## Tubulin/FtsZ family, putative (Tb927.1.1540), Trypanosoma brucei

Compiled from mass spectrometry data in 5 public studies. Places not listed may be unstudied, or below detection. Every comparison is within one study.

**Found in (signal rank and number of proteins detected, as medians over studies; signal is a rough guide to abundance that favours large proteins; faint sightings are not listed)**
- cultured cells [#1700 of 3700 (3 studies, 1600 to 1900)]
- bloodstream form [#2300 of 3900 (1 study)]
- bloodstream-form parasites (Trypanosoma brucei brucei with Mus musculus) [#3100 of 5300 (1 study)]